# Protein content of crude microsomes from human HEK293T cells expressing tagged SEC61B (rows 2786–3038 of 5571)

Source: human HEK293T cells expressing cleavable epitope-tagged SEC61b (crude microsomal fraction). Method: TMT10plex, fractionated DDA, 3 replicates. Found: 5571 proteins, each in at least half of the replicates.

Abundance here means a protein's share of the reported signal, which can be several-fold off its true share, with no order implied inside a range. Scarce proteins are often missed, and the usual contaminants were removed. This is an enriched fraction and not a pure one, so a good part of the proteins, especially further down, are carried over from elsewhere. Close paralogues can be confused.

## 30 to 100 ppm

| symbol | protein id | name | annotated in |
| --- | --- | --- | --- |
| ADPGK | Q9BRR6 | ADP-dependent glucokinase | secreted |
| EXOC8 | Q8IYI6 | Exocyst complex component 8 | cytoplasm and perinuclear region |
| GXYLT1 | Q4G148 | Glucoside xylosyltransferase 1 | membrane |
| IFIT5 | Q13325 | Interferon-induced protein with tetratricopeptide repeats 5 | cell projection and ruffle membrane |
| MRPL37 | Q9BZE1 | Large ribosomal subunit protein mL37 | mitochondrion |
| MRPL48 | Q96GC5 | Large ribosomal subunit protein mL48 | mitochondrion |
| PARN | O95453 | Poly(A)-specific ribonuclease PARN | nucleus and cytoplasm |
| PHF10 | Q8WUB8 | PHD finger protein 10 | nucleus |
| SDK2 | Q58EX2 | Protein sidekick-2 | cell membrane and synapse |
| SLC26A6 | Q9BXS9 | Solute carrier family 26 member 6 | cell membrane and apical cell membrane |
| TNPO3 | Q9Y5L0 | Transportin-3 | nucleus and cytoplasm |
| UBE3A | Q05086 | Ubiquitin-protein ligase E3A | cytoplasm and nucleus |

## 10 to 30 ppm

| gene | accession | protein name | annotated in |
| --- | --- | --- | --- |
| AAR2 | Q9Y312 | Protein AAR2 homolog |  |
| ABCA2 | Q9BZC7 | ATP-binding cassette sub-family A member 2 | endosome membrane and lysosome |
| ABHD12 | Q8N2K0 | Lysophosphatidylserine lipase ABHD12 | endoplasmic reticulum |
| ACTR1B | P42025 | Beta-centractin | cytoplasm and cytoskeleton |
| ADCY9 | O60503 | Adenylate cyclase type 9 | cell membrane |
| ADGRL2 | O95490 | Adhesion G protein-coupled receptor L2 | postsynaptic cell membrane |
| ADNP | Q9H2P0 | Activity-dependent neuroprotector homeobox protein | nucleus and chromosome |
| ADRM1 | Q16186 | Proteasomal ubiquitin receptor ADRM1 | cytoplasm and nucleus |
| AGPAT4 | Q9NRZ5 | 1-acyl-sn-glycerol-3-phosphate acyltransferase delta | endoplasmic reticulum |
| ALG5 | Q9Y673 | Dolichyl-phosphate beta-glucosyltransferase | endoplasmic reticulum |
| ALG6 | Q9Y672 | Dolichyl pyrophosphate Man9GlcNAc2 alpha-1,3-glucosyltransferase | endoplasmic reticulum |
| ALYREF | Q86V81 | THO complex subunit 4 | nucleus and cytoplasm |
| ANAPC5 | Q9UJX4 | Anaphase-promoting complex subunit 5 | nucleus and cytoplasm |
| ANAPC7 | Q9UJX3 | Anaphase-promoting complex subunit 7 | cytoplasm and cytoskeleton |
| ANK2 | Q01484 | Ankyrin-2 | cytoplasm and cytoskeleton |
| ANK3 | Q12955 | Ankyrin-3 | cytoplasm and cytoskeleton |
| ARFGEF1 | Q9Y6D6 | Brefeldin A-inhibited guanine nucleotide-exchange protein 1 | cytoplasm and perinuclear region |
| ARMT1 | Q9H993 | Damage-control phosphatase ARMT1 |  |
| ATP8B2 | P98198 | Phospholipid-transporting ATPase ID | cell membrane and endoplasmic reticulum |
| ATR | Q13535 | Serine/threonine-protein kinase ATR | nucleus and chromosome |
| B4GALT1 | P15291 | Beta-1,4-galactosyltransferase 1 | Golgi and cell membrane |
| BDH2 | Q9BUT1 | Dehydrogenase/reductase SDR family member 6 | cytoplasm |
| BLTP2 | Q14667 | Bridge-like lipid transfer protein family member 2 | cell membrane and endoplasmic reticulum |
| BLZF1 | Q9H2G9 | Golgin-45 | Golgi and nucleus |
| BRPF1 | P55201 | Peregrin | nucleus and chromosome |
| BUD31 | P41223 | Protein BUD31 homolog | nucleus |
| CAPN2 | P17655 | Calpain-2 catalytic subunit | cytoplasm and cell membrane |
| CCDC117 | Q8IWD4 | Coiled-coil domain-containing protein 117 | cytoplasm and cytoskeleton |
| CCDC167 | Q9P0B6 | Coiled-coil domain-containing protein 167 | membrane |
| CCNT1 | O60563 | Cyclin-T1 | nucleus |
| CERT1 | Q9Y5P4 | Ceramide transfer protein | cytoplasm and Golgi |
| CHSY1 | Q86X52 | Chondroitin sulfate synthase 1 | Golgi and secreted |
| CLGN | O14967 | Calmegin | endoplasmic reticulum |
| CLMN | Q96JQ2 | Calmin | membrane |
| CNDP2 | Q96KP4 | Cytosolic non-specific dipeptidase | cytoplasm |
| COG4 | Q9H9E3 | Conserved oligomeric Golgi complex subunit 4 | cytoplasm and cytosol |
| COL18A1 | P39060 | Collagen alpha-1(XVIII) chain | secreted and extracellular space |
| COLEC12 | Q5KU26 | Collectin-12 | membrane |
| COPS7A | Q9UBW8 | COP9 signalosome complex subunit 7a | cytoplasm and nucleus |
| COPS8 | Q99627 | COP9 signalosome complex subunit 8 | cytoplasm and nucleus |
| CPS1 | P31327 | Carbamoyl-phosphate synthase [ammonia], mitochondrial | mitochondrion and nucleus |
| CSTF1 | Q05048 | Cleavage stimulation factor subunit 1 | nucleus |
| CTNNBL1 | Q8WYA6 | Beta-catenin-like protein 1 | nucleus and cytoplasm |
| CTTNBP2NL | Q9P2B4 | CTTNBP2 N-terminal-like protein | cell projection and lamellipodium |
| CUL7 | Q14999 | Cullin-7 | cytoplasm and cytoskeleton |
| DARS2 | Q6PI48 | Aspartate--tRNA ligase, mitochondrial | mitochondrion |
| DBF4 | Q9UBU7 | Protein DBF4 homolog A | nucleus |
| DERA | Q9Y315 | Deoxyribose-phosphate aldolase | cytoplasm and cytoplasmic granule |
| DERL1 | Q9BUN8 | Derlin-1 | endoplasmic reticulum |
| DLGAP5 | Q15398 | Disks large-associated protein 5 | nucleus and cytoplasm |
| DNAJB4 | Q9UDY4 | DnaJ homolog subfamily B member 4 | cytoplasm and cell membrane |
| DNAJC11 | Q9NVH1 | DnaJ homolog subfamily C member 11 | mitochondrion |
| DNASE2 | O00115 | Deoxyribonuclease-2-alpha | lysosome |
| DOCK1 | Q14185 | Dedicator of cytokinesis protein 1 | cytoplasm and membrane |
| EED | O75530 | Polycomb protein EED | nucleus and chromosome |
| EEF1E1 | O43324 | Eukaryotic translation elongation factor 1 epsilon-1 | cytoplasm and cytosol |
| EHBP1 | Q8NDI1 | EH domain-binding protein 1 | cytoplasm and membrane |
| EHD3 | Q9NZN3 | EH domain-containing protein 3 | recycling endosome membrane and cell membrane |
| EIF2D | P41214 | Eukaryotic translation initiation factor 2D | cytoplasm |
| EP400 | Q96L91 | E1A-binding protein p400 | nucleus |
| EPHA2 | P29317 | Ephrin type-A receptor 2 | cell membrane and cell projection |
| EPHA4 | P54764 | Ephrin type-A receptor 4 | cell membrane and cell projection |
| EXOC1 | Q9NV70 | Exocyst complex component 1 | midbody and midbody ring |
| EXOC2 | Q96KP1 | Exocyst complex component 2 | midbody and midbody ring |
| EXOSC6 | Q5RKV6 | Exosome complex component MTR3 | cytoplasm and nucleus |
| EXOSC8 | Q96B26 | Exosome complex component RRP43 | cytoplasm and nucleus |
| EXT2 | Q93063 | Exostosin-2 | Golgi and endoplasmic reticulum |
| FABP5 | Q01469 | Fatty acid-binding protein 5 | cytoplasm and nucleus |
| FAM177A1 | Q8N128 | Protein FAM177A1 |  |
| FAM83H | Q6ZRV2 | Protein FAM83H | cytoplasm and cytoskeleton |
| FDPS | P14324 | Farnesyl pyrophosphate synthase | cytoplasm |
| FKBP3 | Q00688 | Peptidyl-prolyl cis-trans isomerase FKBP3 | nucleus |
| FN3KRP | Q9HA64 | Ketosamine-3-kinase |  |
| FRA10AC1 | Q70Z53 | Protein FRA10AC1 | nucleus |
| FTSJ1 | Q9UET6 | tRNA (cytidine(32)/guanosine(34)-2'-O)-methyltransferase | cytoplasm and nucleus |
| FYTTD1 | Q96QD9 | UAP56-interacting factor | nucleus and nucleoplasm |
| GABPB1 | Q06547 | GA-binding protein subunit beta-1 | nucleus |
| GGA2 | Q9UJY4 | ADP-ribosylation factor-binding protein GGA2 | Golgi and endosome membrane |
| GOLM2 | Q6P4E1 | Protein GOLM2 | membrane |
| GOSR2 | O14653 | Golgi SNAP receptor complex member 2 | Golgi and endoplasmic reticulum |
| GPR107 | Q5VW38 | Protein GPR107 | cell membrane and Golgi |
| GREB1 | Q4ZG55 | Protein GREB1 | membrane |
| GTF2F1 | P35269 | General transcription factor IIF subunit 1 | nucleus |
| HDHD5 | Q9BXW7 | Haloacid dehalogenase-like hydrolase domain-containing 5 |  |
| HGS | O14964 | Hepatocyte growth factor-regulated tyrosine kinase substrate | cytoplasm and early endosome membrane |
| HIBCH | Q6NVY1 | 3-hydroxyisobutyryl-CoA hydrolase, mitochondrial | mitochondrion |
| HMGN1 | P05114 | Non-histone chromosomal protein HMG-14 | nucleus and cytoplasm |
| HOOK3 | Q86VS8 | Protein Hook homolog 3 | cytoplasm and cytoskeleton |
| IGSF3 | O75054 | Immunoglobulin superfamily member 3 | membrane |
| ITGA6 | P23229 | Integrin alpha-6 | cell membrane |
| LLGL1 | Q15334 | Lethal(2) giant larvae protein homolog 1 | early endosome membrane and Golgi |
| LRIG3 | Q6UXM1 | Leucine-rich repeats and immunoglobulin-like domains protein 3 | cell membrane and cytoplasmic vesicle membrane |
| LRRC8A | Q8IWT6 | Volume-regulated anion channel subunit LRRC8A | cell membrane and lysosome |
| LRRC8C | Q8TDW0 | Volume-regulated anion channel subunit LRRC8C | cell membrane and endoplasmic reticulum |
| LSM2 | Q9Y333 | U6 snRNA-associated Sm-like protein LSm2 | nucleus |
| LSM6 | P62312 | U6 snRNA-associated Sm-like protein LSm6 | cytoplasm and nucleus |
| LSR | Q86X29 | Lipolysis-stimulated lipoprotein receptor | cell membrane and cell junction |
| LUZP1 | Q86V48 | Leucine zipper protein 1 | cytoplasm and cytoskeleton |
| MAIP1 | Q8WWC4 | m-AAA protease-interacting protein 1, mitochondrial | mitochondrion |
| MANEA | Q5SRI9 | Glycoprotein endo-alpha-1,2-mannosidase | Golgi |
| MAPRE2 | Q15555 | Microtubule-associated protein RP/EB family member 2 | cytoplasm and cytoskeleton |
| MARCHF7 | Q9H992 | E3 ubiquitin-protein ligase MARCHF7 | cytoplasm |
| MBOAT7 | Q96N66 | Membrane-bound acylglycerophosphatidylinositol O-acyltransferase MBOAT7 | endoplasmic reticulum |
| MERTK | Q12866 | Tyrosine-protein kinase Mer | cell membrane |
| MOXD1 | Q6UVY6 | DBH-like monooxygenase protein 1 | endoplasmic reticulum |
| MPHOSPH9 | Q99550 | M-phase phosphoprotein 9 | cytoplasm and cytoskeleton |
| MRPL15 | Q9P015 | Large ribosomal subunit protein uL15m | mitochondrion |
| MRPL22 | Q9NWU5 | Large ribosomal subunit protein uL22m | mitochondrion |
| MRPS18A | Q9NVS2 | Large ribosomal subunit protein mL66 | mitochondrion |
| MRPS27 | Q92552 | Small ribosomal subunit protein mS27 | cytoplasm and mitochondrion |
| MRPS28 | Q9Y2Q9 | Small ribosomal subunit protein bS1m | mitochondrion |
| MRPS7 | Q9Y2R9 | Small ribosomal subunit protein uS7m | mitochondrion |
| MRRF | Q96E11 | Ribosome-recycling factor, mitochondrial | mitochondrion |
| MTARC1 | Q5VT66 | Mitochondrial amidoxime-reducing component 1 | mitochondrion and membrane |
| MTX2 | O75431 | Metaxin-2 | mitochondrion |
| NACC1 | Q96RE7 | Nucleus accumbens-associated protein 1 | nucleus and cytoplasm |
| NAE1 | Q13564 | NEDD8-activating enzyme E1 regulatory subunit | cell membrane |
| NCAPD3 | P42695 | Condensin-2 complex subunit D3 | nucleus |
| NCBP2 | P52298 | Nuclear cap-binding protein subunit 2 | nucleus and cytoplasm |
| NDE1 | Q9NXR1 | Nuclear distribution protein nudE homolog 1 | cytoplasm and cytoskeleton |
| NDUFA10 | O95299 | NADH dehydrogenase [ubiquinone] 1 alpha subcomplex subunit 10, mitochondrial | mitochondrion |
| NELFA | Q9H3P2 | Negative elongation factor A | nucleus |
| NELFE | P18615 | Negative elongation factor E | nucleus and chromosome |
| NF1 | P21359 | Neurofibromin | nucleus and nucleolus |
| NMT1 | P30419 | Glycylpeptide N-tetradecanoyltransferase 1 | cytoplasm and cytosol |
| NOB1 | Q9ULX3 | RNA-binding protein NOB1 | nucleus |
| NOL7 | Q9UMY1 | U3 small nucleolar RNA-associated protein NOL7 | nucleus and nucleolus |
| NOP9 | Q86U38 | Nucleolar protein 9 |  |
| NOTCH3 | Q9UM47 | Neurogenic locus notch homolog protein 3 | cell membrane and nucleus |
| NOVA2 | Q9UNW9 | RNA-binding protein Nova-2 | nucleus |
| NUP37 | Q8NFH4 | Nucleoporin Nup37 | chromosome and centromere |
| OSBPL9 | Q96SU4 | Oxysterol-binding protein-related protein 9 | late endosome membrane and Golgi |
| P3H3 | Q8IVL6 | Prolyl 3-hydroxylase 3 | endoplasmic reticulum |
| PBDC1 | Q9BVG4 | Protein PBDC1 |  |
| PCNX3 | Q9H6A9 | Pecanex-like protein 3 | membrane |
| PDIA5 | Q14554 | Protein disulfide-isomerase A5 | endoplasmic reticulum |
| PDLIM5 | Q96HC4 | PDZ and LIM domain protein 5 | postsynaptic density and presynapse |
| PEX11B | O96011 | Peroxisomal membrane protein 11B | peroxisome |
| PEX19 | P40855 | Peroxisomal biogenesis factor 19 | cytoplasm and peroxisome |
| PFKP | Q01813 | ATP-dependent 6-phosphofructokinase, platelet type | cytoplasm |
| PI4K2B | Q8TCG2 | Phosphatidylinositol 4-kinase type 2-beta | cytoplasm and cytosol |
| PIK3R2 | O00459 | Phosphatidylinositol 3-kinase regulatory subunit beta |  |
| PIP4K2B | P78356 | Phosphatidylinositol 5-phosphate 4-kinase type-2 beta | endoplasmic reticulum and cell membrane |
| PITRM1 | Q5JRX3 | Presequence protease, mitochondrial | mitochondrion |
| PLCB3 | Q01970 | 1-phosphatidylinositol 4,5-bisphosphate phosphodiesterase beta-3 | cytoplasm and membrane |
| PLCD1 | P51178 | 1-phosphatidylinositol 4,5-bisphosphate phosphodiesterase delta-1 |  |
| PLXNB2 | O15031 | Plexin-B2 | cell membrane |
| PMPCB | O75439 | Mitochondrial-processing peptidase subunit beta | mitochondrion |
| POM121C | A8CG34 | Nuclear envelope pore membrane protein POM 121C | nucleus and nuclear pore complex |
| PPIL3 | Q9H2H8 | Peptidyl-prolyl cis-trans isomerase-like 3 |  |
| PPP1R7 | Q15435 | Protein phosphatase 1 regulatory subunit 7 | nucleus |
| PPP4R1 | Q8TF05 | Serine/threonine-protein phosphatase 4 regulatory subunit 1 |  |
| PSME1 | Q06323 | Proteasome activator complex subunit 1 |  |
| PTCD3 | Q96EY7 | Small ribosomal subunit protein mS39 | mitochondrion |
| PTDSS2 | Q9BVG9 | Phosphatidylserine synthase 2 | endoplasmic reticulum |
| PTGES2 | Q9H7Z7 | Prostaglandin E synthase 2 | Golgi and cytoplasm |
| QSER1 | Q2KHR3 | Glutamine and serine-rich protein 1 | chromosome |
| R3HDM1 | Q15032 | R3H domain-containing protein 1 |  |
| RABGAP1 | Q9Y3P9 | Rab GTPase-activating protein 1 | cytoplasm and cytosol |
| RAD21 | O60216 | Double-strand-break repair protein rad21 homolog | nucleus and chromosome |
| RAD23A | P54725 | UV excision repair protein RAD23 homolog A | nucleus |
| RBFOX2 | O43251 | RNA binding protein fox-1 homolog 2 | nucleus and cytoplasm |
| RLF | Q13129 | Zinc finger protein Rlf | nucleus |
| RNF11 | Q9Y3C5 | RING finger protein 11 | early endosome and recycling endosome |
| RNF5 | Q99942 | E3 ubiquitin-protein ligase RNF5 | cell membrane and mitochondrion |
| RNMT | O43148 | mRNA cap guanine-N(7) methyltransferase | nucleus |
| RPA2 | P15927 | Replication protein A 32 kDa subunit | nucleus and pml body |
| RPP30 | P78346 | Ribonuclease P protein subunit p30 | nucleus and nucleolus |
| RSBN1L | Q6PCB5 | Lysine-specific demethylase RSBN1L | nucleus |
| RTCA | O00442 | RNA 3'-terminal phosphate cyclase | nucleus and nucleoplasm |
| RTF1 | Q92541 | RNA polymerase-associated protein RTF1 homolog | nucleus and nucleoplasm |
| RUFY2 | Q8WXA3 | RUN and FYVE domain-containing protein 2 | nucleus |
| SAAL1 | Q96ER3 | Protein SAAL1 | nucleus |
| SAMHD1 | Q9Y3Z3 | Deoxynucleoside triphosphate triphosphohydrolase SAMHD1 | nucleus and chromosome |
| SCRN1 | Q12765 | Secernin-1 | cytoplasm |
| SDC4 | P31431 | Syndecan-4 | membrane and secreted |
| SDCBP | O00560 | Syntenin-1 | cell junction and focal adhesion |
| SEC13 | P55735 | Protein SEC13 homolog | cytoplasmic vesicle and copii-coated vesicle membrane |
| SEC24B | O95487 | Protein transport protein Sec24B | cytoplasmic vesicle and copii-coated vesicle membrane |
| SERPINB6 | P35237 | Serpin B6 | cytoplasm |
| SESTD1 | Q86VW0 | SEC14 domain and spectrin repeat-containing protein 1 |  |
| SHARPIN | Q9H0F6 | Sharpin | cytoplasm and cytosol |
| SLAIN1 | Q8ND83 | SLAIN motif-containing protein 1 | cytoplasm and cytoskeleton |
| SLC35B2 | Q8TB61 | Adenosine 3'-phospho 5'-phosphosulfate transporter 1 | Golgi |
| SLC4A2 | P04920 | Anion exchange protein 2 | apical cell membrane and basolateral cell membrane |
| SLCO4A1 | Q96BD0 | Solute carrier organic anion transporter family member 4A1 | cell membrane |
| SMAD1 | Q15797 | Mothers against decapentaplegic homolog 1 | cytoplasm and nucleus |
| SMYD2 | Q9NRG4 | N-lysine methyltransferase SMYD2 | cytoplasm and cytosol |
| SNRPE | P62304 | Small nuclear ribonucleoprotein E | cytoplasm and cytosol |
| SNRPGP15 | A8MWD9 | Putative small nuclear ribonucleoprotein G-like protein 15 | nucleus |
| SNX17 | Q15036 | Sorting nexin-17 | cytoplasm and early endosome |
| SOD1 | P00441 | Superoxide dismutase [Cu-Zn] | cytoplasm and nucleus |
| SPAST | Q9UBP0 | Spastin | membrane and endoplasmic reticulum |
| SRCAP | Q6ZRS2 | Helicase SRCAP | nucleus |
| SRI | P30626 | Sorcin | cytoplasm and sarcoplasmic reticulum membrane |
| STARD3NL | O95772 | STARD3 N-terminal-like protein | late endosome membrane |
| STAT1 | P42224 | Signal transducer and activator of transcription 1-alpha/beta | cytoplasm and nucleus |
| STK3 | Q13188 | Serine/threonine-protein kinase 3 | cytoplasm and nucleus |
| STXBP1 | P61764 | Syntaxin-binding protein 1 | cytoplasm and cytosol |
| SYNJ2BP | P57105 | Synaptojanin-2-binding protein | mitochondrion |
| TAX1BP1 | Q86VP1 | Tax1-binding protein 1 | cytoplasm and mitochondrion |
| TBK1 | Q9UHD2 | Serine/threonine-protein kinase TBK1 | cytoplasm |
| TBRG4 | Q969Z0 | FAST kinase domain-containing protein 4 | mitochondrion |
| TCF20 | Q9UGU0 | Transcription factor 20 | nucleus |
| TCF25 | Q9BQ70 | Ribosome quality control complex subunit TCF25 | nucleus and cytoplasm |
| TEX2 | Q8IWB9 | Testis-expressed protein 2 | endoplasmic reticulum and nucleus |
| TFPT | P0C1Z6 | TCF3 fusion partner | nucleus |
| TIPRL | O75663 | TIP41-like protein | cytoplasm |
| TMEM30A | Q9NV96 | Cell cycle control protein 50A | membrane and cell membrane |
| TMUB2 | Q71RG4 | Transmembrane and ubiquitin-like domain-containing protein 2 | membrane |
| TNIK | Q9UKE5 | TRAF2 and NCK-interacting protein kinase | nucleus and cytoplasm |
| TOMM22 | Q9NS69 | Mitochondrial import receptor subunit TOM22 homolog | mitochondrion |
| TRMT1 | Q9NXH9 | tRNA (guanine(26)-N(2))-dimethyltransferase | mitochondrion and nucleus |
| TRMT61A | Q96FX7 | tRNA (adenine(58)-N(1))-methyltransferase catalytic subunit TRMT61A | nucleus |
| TTC27 | Q6P3X3 | Tetratricopeptide repeat protein 27 |  |
| TTLL12 | Q14166 | Tubulin--tyrosine ligase-like protein 12 | cytoplasm and midbody |
| TXNL1 | O43396 | Thioredoxin-like protein 1 | cytoplasm and nucleus |
| TYMS | P04818 | Thymidylate synthase | nucleus and cytoplasm |
| TYRO3 | Q06418 | Tyrosine-protein kinase receptor TYRO3 | cell membrane |
| UBA2 | Q9UBT2 | SUMO-activating enzyme subunit 2 | cytoplasm and nucleus |
| UBA5 | Q9GZZ9 | Ubiquitin-like modifier-activating enzyme 5 | cytoplasm and nucleus |
| UBE2T | Q9NPD8 | Ubiquitin-conjugating enzyme E2 T | nucleus |
| UBL4A | P11441 | Ubiquitin-like protein 4A | cytoplasm and cytosol |
| UGDH | O60701 | UDP-glucose 6-dehydrogenase |  |
| UROD | P06132 | Uroporphyrinogen decarboxylase | cytoplasm and cytosol |
| USP22 | Q9UPT9 | Ubiquitin carboxyl-terminal hydrolase 22 | nucleus and cytoplasm |
| USP24 | Q9UPU5 | Ubiquitin carboxyl-terminal hydrolase 24 |  |
| VKORC1 | Q9BQB6 | Vitamin K epoxide reductase complex subunit 1 | endoplasmic reticulum |
| VPS29 | Q9UBQ0 | Vacuolar protein sorting-associated protein 29 | cytoplasm and membrane |
| WASHC5 | Q12768 | WASH complex subunit 5 | cytoplasm and cytosol |
| WDR81 | Q562E7 | WD repeat-containing protein 81 | early endosome membrane and late endosome membrane |
| XPOT | O43592 | Exportin-T | nucleus and cytoplasm |
| ZC3H4 | Q9UPT8 | Zinc finger CCCH domain-containing protein 4 | chromosome |
| ZNF318 | Q5VUA4 | Zinc finger protein 318 | nucleus |
| ZNF337 | Q9Y3M9 | Zinc finger protein 337 | nucleus |
| ZNF354A | O60765 | Zinc finger protein 354A | nucleus |
| ZNF622 | Q969S3 | Cytoplasmic 60S subunit biogenesis factor ZNF622 | cytoplasm and nucleus |
| ZNF703 | Q9H7S9 | Zinc finger protein 703 | nucleus and cytoplasm |
| ZNF771 | Q7L3S4 | Zinc finger protein 771 | nucleus |
| ZNRD2 | O60232 | Protein ZNRD2 | cytoplasm |
| ZZEF1 | O43149 | Zinc finger ZZ-type and EF-hand domain-containing protein 1 |  |